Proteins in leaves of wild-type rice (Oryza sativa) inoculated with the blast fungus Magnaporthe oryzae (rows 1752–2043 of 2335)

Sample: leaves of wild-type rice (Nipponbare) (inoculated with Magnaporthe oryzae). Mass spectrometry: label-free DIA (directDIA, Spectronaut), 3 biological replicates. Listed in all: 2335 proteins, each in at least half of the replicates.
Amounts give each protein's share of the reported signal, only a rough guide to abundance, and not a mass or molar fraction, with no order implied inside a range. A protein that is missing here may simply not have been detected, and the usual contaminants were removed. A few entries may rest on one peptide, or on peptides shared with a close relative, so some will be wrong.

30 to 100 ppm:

| Gene name | Description |
| --- | --- |
| ACA5 | Calcium-transporting ATPase 5, plasma membrane-type |
| ACBP4 | Acyl-CoA-binding domain-containing protein 4 |
| ACS6 | 1-aminocyclopropane-1-carboxylate synthase 6 |
| ADF4 | Actin-depolymerizing factor 4 |
| AGO4A | Protein argonaute 4A |
| AOX1C | Ubiquinol oxidase 1c, mitochondrial |
| API5 | Apoptosis inhibitor 5-like protein API5 |
| APX7 | Probable L-ascorbate peroxidase 7, chloroplastic |
| APX8 | Probable L-ascorbate peroxidase 8, chloroplastic |
| AT7 | Acyl transferase 7 |
| BAK1 | LRR receptor kinase BAK1 |
| BAMY2 | Beta-amylase 2, chloroplastic |
| BASS5 | Probable sodium/metabolite cotransporter BASS5, chloroplastic |
| BGLU26 | Beta-glucosidase 26 |
| BGLU7 | Beta-glucosidase 7 |
| BIP103 | Proton pump-interactor BIP103 |
| BIP131 | Proton pump-interactor BIP131 |
| BP-73 | SAP-like protein BP-73 |
| BURP3 | BURP domain-containing protein 3 |
| CDKE-1 | Cyclin-dependent kinase E-1 |
| CDKG-2 | Cyclin-dependent kinase G-2 |
| CESA1 | Probable cellulose synthase A catalytic subunit 1 [UDP-forming] |
| CGT | UDP-glycosyltransferase CGT |
| CHLD | Magnesium-chelatase subunit ChlD, chloroplastic |
| CHLH | Magnesium-chelatase subunit ChlH, chloroplastic |
| CHR719 | Probable ATP-dependent DNA helicase CHR719 |
| CIN4 | Beta-fructofuranosidase, insoluble isoenzyme 4 |
| COPT5.2 | Putative copper transporter 5.2 |
| CPK3 | Calcium-dependent protein kinase 3 |
| CPR3 | NADPH--cytochrome P450 reductase 3 |
| CPS2 | Ent-copalyl diphosphate synthase 2, chloroplastic |
| CRK6 | Cysteine-rich receptor-like protein kinase 6 |
| CYP701A8 | Ent-sandaracopimaradiene 3-hydroxylase |
| CYP71Z6 | Ent-isokaurene C2/C3-hydroxylase |
| CYP93G1 | Cytochrome P450 93G1 |
| CYP93G2 | Cytochrome P450 93G2 |
| DAO | 2-oxoglutarate-dependent dioxygenase DAO |
| DAPB2 | Probable 4-hydroxy-tetrahydrodipicolinate reductase 2, chloroplastic |
| DGAT1-1 | Diacylglycerol O-acyltransferase 1-1 |
| EXPB3 | Expansin-B3 |
| FTIP1 | FT-interacting protein 1 |
| FTSH6 | ATP-dependent zinc metalloprotease FTSH 6, chloroplastic |
| GH3.5 | Jasmonoyl--L-amino acid synthetase GH3.5 |
| GH3.7 | Probable indole-3-acetic acid-amido synthetase GH3.7 |
| GLDH2 | L-galactono-1,4-lactone dehydrogenase 2, mitochondrial |
| GLO3 | Glycolate oxidase 3 |
| GLU2 | Endoglucanase 10 |
| GSTU6 | Probable glutathione S-transferase GSTU6 |
| HAK15 | Probable potassium transporter 15 |
| HAK18 | Potassium transporter 18 |
| HAK23 | Potassium transporter 23 |
| HMA4 | Copper-transporting ATPase HMA4 |
| HRD1 | ERAD-associated E3 ubiquitin-protein ligase HRD1 |
| ILL8 | IAA-amino acid hydrolase ILR1-like 8 |
| KPHMT1 | 3-methyl-2-oxobutanoate hydroxymethyltransferase 1, mitochondrial |
| LFR | Armadillo repeat-containing protein LFR |
| LOC_Os03g01230 | DNA-directed RNA polymerase subunit |
| LOC_Os03g01490 | Expressed protein |
| LOC_Os03g01970 | Os03g0110400 protein |
| LOC_Os03g02270 | Expressed protein |
| LOC_Os03g02320 | Os03g0114300 protein |
| LOC_Os03g02600 | Riboflavin biosynthesis protein PYRD, chloroplastic |
| LOC_Os03g03280 | Os03g0124200 protein |
| LOC_Os03g03290 | Os03g0124300 protein |
| LOC_Os03g03600 | Fasciclin-like arabinogalactan protein 8, putative, expressed |
| LOC_Os03g03920 | Ubiquitin family protein, expressed |
| LOC_Os03g05200 | DENN domain containing protein, expressed |
| LOC_Os03g05710 | GCN5-related N-acetyltransferase, putative, expressed |
| LOC_Os03g06340 | Os03g0159200 protein |
| LOC_Os03g06410 | non-specific serine/threonine protein kinase |
| LOC_Os03g07150 | Serine/threonine-protein phosphatase |
| LOC_Os03g08380 | ABC transporter family protein, expressed |
| LOC_Os03g09100 | Anther ethylene-upregulated protein ER1, putative, expressed |
| LOC_Os03g09210 | NADH dehydrogenase [ubiquinone] 1 alpha subcomplex subunit 13 |
| LOC_Os03g09840 | C2 domain-containing protein, putative, expressed |
| LOC_Os03g10750 | CUE domain containing protein, expressed |
| LOC_Os03g11060 | MFP1 attachment factor 1 |
| LOC_Os03g11120 | methionine--tRNA ligase |
| LOC_Os03g11470 | Activating signal cointegrator 1 complex subunit 3, putative, expressed |
| LOC_Os03g11960 | Superoxide dismutase [Cu-Zn] |
| LOC_Os03g12150 | Receptor-like serine/threonine-protein kinase |
| LOC_Os03g12300 | HEAT repeat family protein, expressed |
| LOC_Os03g14520 | Nucleotide-sensitive chloride conductance regulator family protein, expressed |
| LOC_Os03g14730 | Esterase, putative, expressed |
| LOC_Os03g17740 | Os03g0286300 protein |
| LOC_Os03g18550 | Mitochondrial carrier protein, expressed |
| LOC_Os03g19560 | Os03g0308800 protein |
| LOC_Os03g19990 | WD40-like Beta Propeller Repeat family protein, expressed |
| LOC_Os03g20170 | ABC transporter family protein, expressed |
| LOC_Os03g20180 | YTH domain-containing family protein |
| LOC_Os03g20570 | Cytidine and deoxycytidylate deaminase zinc-binding region family protein, expressed |
| LOC_Os03g22900 | Chromatin-remodeling ATPase INO80 |
| LOC_Os03g25140 | peptidylprolyl isomerase |
| LOC_Os03g25980 | Os03g0376900 protein |
| LOC_Os03g26250 | Disease resistance N-terminal domain-containing protein |
| LOC_Os03g26890 | Retrotransposon protein, putative, unclassified |
| LOC_Os03g27190 | ICE-like protease p20 domain containing protein, expressed |
| LOC_Os03g27250 | Os03g0389900 protein |
| LOC_Os03g29730 | Expressed protein |
| LOC_Os03g30460 | Os03g0417900 protein |
| LOC_Os03g35340 | Expressed protein |
| LOC_Os03g38930 | Glycosyltransferase |
| LOC_Os03g40550 | PfkB-type carbohydrate kinase family protein, putative, expressed |
| LOC_Os03g44310 | Translation initiation factor eIF2B subunit delta |
| LOC_Os03g44660 | 5'-nucleotidase |
| LOC_Os03g45340 | Hsp20/alpha crystallin family protein, expressed |
| LOC_Os03g46710 | FYVE zinc finger family protein, expressed |
| LOC_Os03g46750 | GPI mannosyltransferase 1 |
| LOC_Os03g48100 | Expressed protein |
| LOC_Os03g48260 | Expressed protein |
| LOC_Os03g48300 | Inositol hexakisphosphate and diphosphoinositol-pentakisphosphate kinase |
| LOC_Os03g48380 | Tetratricopeptide repeat protein 38 |
| LOC_Os03g48430 | Oxidoreductase, 2OG-Fe oxygenase family protein, expressed |
| LOC_Os03g48740 | Glycosyltransferase |
| LOC_Os03g50390 | non-specific serine/threonine protein kinase |
| LOC_Os03g50940 | Cytochrome c oxidase assembly protein ctaG, putative, expressed |
| LOC_Os03g51550 | Os03g0725400 protein |
| LOC_Os03g52700 | Expressed protein |
| LOC_Os03g52770 | Vacuolar protein sorting-associated protein 51 homolog |
| LOC_Os03g52780 | Expressed protein |
| LOC_Os03g52794 | non-specific serine/threonine protein kinase |
| LOC_Os03g53230 | sulfate adenylyltransferase |
| LOC_Os03g53670 | YTH domain-containing family protein |
| LOC_Os03g55110 | 26S proteasome non-ATPase regulatory subunit 10, putative, expressed |
| LOC_Os03g55570 | SWIB complex BAF60b domain-containing protein, putative, expressed |
| LOC_Os03g55630 | Expressed protein |
| LOC_Os03g57290 | Cullin-4 |
| LOC_Os03g58110 | non-specific serine/threonine protein kinase |
| LOC_Os03g59300 | Expressed protein |
| LOC_Os03g60380 | NAD dependent epimerase/dehydratase family protein, expressed |
| LOC_Os03g60400 | 40S ribosomal protein S23, putative, expressed |
| LOC_Os03g61360 | soluble epoxide hydrolase |
| LOC_Os03g63250 | Conserved oligomeric Golgi complex subunit 2 |
| LOC_Os03g63310 | Cytochrome P450 71E1, putative, expressed |
| LOC_Os03g64170 | GDSL-like Lipase/Acylhydrolase family protein, expressed |
| LOC_Os10g02490 | NADH-dependent oxidoreductase 2, putative, expressed |
| LOC_Os10g03320 | Glycosyltransferase |
| LOC_Os10g08840 | Maspardin |
| LOC_Os10g08879 | Nucleotide-sensitive chloride conductance regulator family protein, expressed |
| LOC_Os10g18820 | Dirigent protein |
| LOC_Os10g22430 | Chitin-inducible gibberellin-responsive protein 2, putative, expressed |
| LOC_Os10g22570 | Cellulase containing protein, expressed |
| LOC_Os10g26140 | Colon cancer-associated protein Mic1-like containing protein, expressed |
| LOC_Os10g26680 | pectinesterase |
| LOC_Os10g30210 | Expressed protein |
| LOC_Os10g30560 | Glycosyltransferase |
| LOC_Os10g33920 | Integral membrane protein, putative, expressed |
| LOC_Os10g34390 | Uncharacterized ACR, COG1678 family protein, expressed |
| LOC_Os10g34590 | RING-type E3 ubiquitin transferase |
| LOC_Os10g35060 | Ser/Thr protein phosphatase family protein, expressed |
| LOC_Os10g35190 | RING-type E3 ubiquitin transferase |
| LOC_Os10g35220 | KH domain containing protein, expressed |
| LOC_Os10g35380 | Expressed protein |
| LOC_Os10g35570 | Expressed protein |
| LOC_Os10g36980 | Os10g0513900 protein |
| LOC_Os10g37980 | Chorismate mutase/prephenate dehydratase |
| LOC_Os10g38060 | phospholipase D |
| LOC_Os10g38780 | Glutathione S-transferase |
| LOC_Os10g38970 | Expressed protein |
| LOC_Os10g39430 | Expressed protein |
| LOC_Os10g40570 | Flavin-containing monooxygenase |
| LOC_Os10g41710 | Chloroplast chaperonin 10, putative, expressed |
| LOC_Os10g41820 | Dynamin-related protein 1C, putative, expressed |
| LOC_Os11g01040 | Hydrolase, alpha/beta fold family protein |
| LOC_Os11g02610 | RPT2, putative, expressed |
| LOC_Os11g04730 | RNA polymerase Rpb5, N-terminal domain containing protein, expressed |
| LOC_Os11g04860 | Glycosyltransferase |
| LOC_Os11g10060 | Os11g0207000 protein |
| LOC_Os11g12330 | NB-ARC domain, putative |
| LOC_Os11g14430 | RNA recognition motif family protein, expressed |
| LOC_Os11g17504 | Endo-1,31,4-beta-D-glucanase, putative, expressed |
| LOC_Os11g24570 | Expressed protein |
| LOC_Os11g29120 | O-fucosyltransferase family protein |
| LOC_Os11g29850 | ABC transporter family protein, expressed |
| LOC_Os11g29900 | Expressed protein |
| LOC_Os11g30410 | Ubiquitin-like 1-activating enzyme E1A |
| LOC_Os11g32240 | Obtusifoliol 14-alpha demethylase |
| LOC_Os11g34360 | Lung seven transmembrane receptor family protein, expressed |
| LOC_Os11g36070 | Expressed protein |
| LOC_Os11g36340 | Os11g0571900 protein |
| LOC_Os11g36440 | prolycopene isomerase |
| LOC_Os11g38580 | Leucine Rich Repeat family protein, expressed |
| LOC_Os11g39190 | NB-ARC domain containing protein, expressed |
| LOC_Os11g39320 | NB-ARC domain containing protein, expressed |
| LOC_Os11g40080 | phosphatidate phosphatase |
| LOC_Os11g40100 | Os11g0615200 protein |
| LOC_Os11g40510 | Os11g0620100 protein |
| LOC_Os11g41890 | Os11g0637700 protein |
| LOC_Os11g41900 | 1-acylglycerol-3-phosphate O-acyltransferase |
| LOC_Os11g42420 | Nuclear pore complex protein |
| LOC_Os11g44810 | Auxin-repressed protein-like protein ARP1, putative, expressed |
| LOC_Os11g44950 | Beta-D-xylosidase, putative, expressed |
| LOC_Os11g47290 | Leucine Rich Repeat family protein |
| LOC_Os11g47680 | Os11g0703100 protein |
| LOC_Os12g02060 | Peroxidase |
| LOC_Os12g02589 | Hydrolase, alpha/beta fold family protein, putative, expressed |
| LOC_Os12g03190 | Homoserine dehydrogenase |
| LOC_Os12g08260 | 3-methyl-2-oxobutanoate dehydrogenase (2-methylpropanoyl-transferring) |
| LOC_Os12g16200 | Glutathione synthetase |
| LOC_Os12g27090 | Expressed protein |
| LOC_Os12g29560 | S-acyltransferase |
| LOC_Os12g31490 | Expressed protein |
| LOC_Os12g32280 | SWIB/MDM2 domain containing protein, expressed |
| LOC_Os12g35890 | Os12g0543600 protein |
| LOC_Os12g37560 | Phosphoinositide phospholipase C |
| LOC_Os12g37720 | Os12g0564600 protein |
| LOC_Os12g40490 | LIM domain-containing protein, putative, expressed |
| LOC_Os12g40880 | Os12g0601200 protein |
| LOC_Os12g41210 | Os12g0605300 protein |
| LOC_Os12g41390 | Homocysteine S-methyltransferase 3, putative, expressed |
| LOC_Os12g43590 | Pyridine nucleotide-disulfide oxidoreductase domain-containing protein 2 |
| LOC_Os12g43880 | Expressed protein |
| LOC_Os12g44390 | Os12g0641500 protein |
| LOX1.1 | Linoleate 9S-lipoxygenase 2 |
| LRR1 | Leucine-rich repeat protein 1 |
| ME6 | NADP-dependent malic enzyme, chloroplastic |
| ML2 | Protein MEI2-like 2 |
| MSBP1 | Membrane steroid-binding protein 1 |
| MSBP2 | Membrane steroid-binding protein 2 |
| MTP3 | Metal tolerance protein 3 |
| NFYB8/NFYB10/HD5 | Nuclear transcription factor Y subunit B-8 |
| NIN3 | Neutral/alkaline invertase 3, chloroplastic |
| NINJA1 | Protein NINJA homolog 1 |
| NMCP1B | Nuclear matrix constituent protein 1b |
| NPR4 | Ankyrin repeat-containing protein NPR4 |
| Os01g0168200 | Thioredoxin H4-1 |
| Os01g0281400 | Coatomer subunit beta-2 |
| Os01g0616400 | Zinc finger CCCH domain-containing protein 8 |
| Os01g0832000 | Probable phytol kinase 2, chloroplastic |
| Os01g0851400 | Putative ataxin-3 homolog |
| Os01g0969100 | UDP-D-apiose/UDP-D-xylose synthase |
| Os02g0134500 | CASP-like protein 4A2 |
| Os02g0177700 | CASP-like protein 2C2 |
| Os02g0641800 | DEAD-box ATP-dependent RNA helicase 8 |
| Os02g0831100 | Zinc finger CCCH domain-containing protein 19 |
| Os03g0131900 | Probable signal recognition particle 43 kDa protein, chloroplastic |
| Os03g0308500 | DEAD-box ATP-dependent RNA helicase 24 |
| Os03g0651800 | Putative germin-like protein 3-2 |
| Os03g0767500 | Thioredoxin-like protein HCF164, chloroplastic |
| Os04g0447100 | Putative lipoxygenase 5 |
| Os05g0108800 | Cytochrome b5 |
| Os05g0113900 | Probable histone H2A.6 |
| Os06g0573600 | Beta-galactosidase 9 |
| Os06g0701100 | Eukaryotic initiation factor 4A-1 |
| Os07g0143700 | DEAD-box ATP-dependent RNA helicase 53 |
| Os07g0570700 | Ribosome-recycling factor, chloroplastic |
| Os08g0205900 | Probable gamma-aminobutyrate transaminase 3, mitochondrial |
| Os09g0364000 | Zinc finger CCCH domain-containing protein 59 |
| Os11g0189600 | Parkeol synthase |
| Os12g0163300 | Deoxyhypusine hydroxylase-A |
| PDF1B | Peptide deformylase 1B, chloroplastic |
| PDRP1 | Probable pyruvate, phosphate dikinase regulatory protein, chloroplastic |
| PEX11-1 | Peroxisomal membrane protein 11-1 |
| PNG1 | Peptide-N(4)-(N-acetyl-beta-glucosaminyl)asparagine amidase |
| RAPTOR2 | Regulatory-associated protein of TOR 2 |
| RIBA1 | Probable bifunctional riboflavin biosynthesis protein RIBA 1, chloroplastic |
| RIC2 | Ras-related protein RIC2 |
| RPL12-2 | Large ribosomal subunit protein bL12c |
| SAPK1 | Serine/threonine-protein kinase SAPK1 |
| SAPK4 | Serine/threonine-protein kinase SAPK4 |
| SAPK8 | Serine/threonine-protein kinase SAPK8 |
| SAT1 | Probable serine acetyltransferase 1 |
| SCAMP4 | Secretory carrier-associated membrane protein 4 |
| SERR | Serine racemase |
| SIZ1 | E3 SUMO-protein ligase SIZ1 |
| SSG4 | Protein SUBSTANDARD STARCH GRAIN 4, chloroplastic |
| SUT4 | Sucrose transport protein SUT4 |
| SWI3C | SWI/SNF complex subunit SWI3C homolog |
| SYP132 | Syntaxin-132 |
| TAF1 | Transcription initiation factor TFIID subunit 1 |
| TDC1 | Tryptophan decarboxylase 1 |
| TOM20 | Probable mitochondrial import receptor subunit TOM20 |
| TYW1 | S-adenosyl-L-methionine-dependent tRNA 4-demethylwyosine synthase |
| UROS | Uroporphyrinogen-III synthase, chloroplastic |
| XCT | Protein XAP5 CIRCADIAN TIMEKEEPER |
| XOAT7 | Xylan O-acetyltransferase 7 |
| XTH8 | Xyloglucan endotransglycosylase/hydrolase protein 8 |
| ZHD5 | Zinc-finger homeodomain protein 5 |

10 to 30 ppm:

| Gene | Protein id | Name |
| --- | --- | --- |
| EIN2 | Q0D8I9 | Protein ETHYLENE-INSENSITIVE 2 |
| GCN5 | Q338B9 | Histone acetyltransferase GCN5 |
| IRL3 | Q7XK44 | Plant intracellular Ras-group-related LRR protein 3 |
| LOC_Os03g02540 | LOC_Os03g02540 | COP9 signalosome complex subunit 1, putative, expressed |
| LOC_Os03g58060 | LOC_Os03g58060 | 5'-3' exoribonuclease |
| LOC_Os10g01550 | LOC_Os10g01550 | Transposon protein, putative, Mutator sub-class, expressed |
| LOC_Os10g35550 | LOC_Os10g35550 | U5 snRNP-associated 102 kDa protein, putative, expressed |
| LOC_Os10g41170 | LOC_Os10g41170 | Probable quinone oxidoreductase |
| LOC_Os12g06210 | LOC_Os12g06210 | Harpin-induced protein 1 containing protein |
| Os02g0104700 | Q6YPG5 | Putative nitric oxide synthase |
| Os06g0563300 | Q5Z8Z7 | Serine/threonine protein phosphatase 2A 55 kDa regulatory subunit B alpha isoform |
| Os07g0282300 | Q69R21 | Probable aldehyde oxidase 4 |
| PP2A3 | Q0E2S4 | Serine/threonine-protein phosphatase PP2A-3 catalytic subunit |
| SKIPA | Q6K8D9 | SNW/SKI-interacting protein A |